**Collagen type XVIII alpha 1 chain (COL18A1) in Equus caballus**

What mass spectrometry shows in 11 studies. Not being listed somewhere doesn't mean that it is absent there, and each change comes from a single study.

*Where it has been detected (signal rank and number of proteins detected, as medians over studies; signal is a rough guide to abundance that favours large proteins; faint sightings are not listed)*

superficial digital flexor tendon | rank 160 of 4600 (1 study)
deep digital flexor tendon | rank 200 of 3900 (1 study)
common digital extensor tendon | rank 210 of 3800 (1 study)
endometrium | rank 250 of 2000 (1 study)
articular cartilage | rank 460 of 3000 (1 study)
synovial fluid | rank 240 of 670 (1 study)
seminal plasma | rank 320 of 550 (1 study)
dental pulp | rank 440 of 880 (1 study)
myofibroblasts | rank 1400 of 3200 (1 study)
right atrium | rank 1700 of 3900 (2 studies, 1500 to 1900)
left atrium | rank 1600 of 3100 (3 studies, 730 to 2200)
right ventricle | rank 2100 of 4600 (1 study)
left ventricle | rank 2000 of 3600 (2 studies, 1800 to 2300)

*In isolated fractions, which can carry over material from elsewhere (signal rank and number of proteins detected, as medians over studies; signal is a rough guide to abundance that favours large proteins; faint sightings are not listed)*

myofibroblasts, culture medium | rank 89 of 610 (1 study)
superficial digital flexor tendon, interfascicular matrix | rank 99 of 370 (1 study)
co-culture, culture medium | rank 130 of 600 (1 study)